== glutamate/leucine/phenylalanine/valine dehydrogenase family protein (TGGT1_249390) in Toxoplasma gondii [S7W941] ==

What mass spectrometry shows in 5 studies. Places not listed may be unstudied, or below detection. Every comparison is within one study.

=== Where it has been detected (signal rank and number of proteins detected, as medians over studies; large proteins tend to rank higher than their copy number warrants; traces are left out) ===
* tachyzoites: rank 57 of 4400 (3 studies, 30 to 120)
* cultured cells: rank 73 of 2600 (1 study)

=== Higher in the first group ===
* cultured human cells; Toxoplasma gondii infection vs uninfected: 7.6× (n=6)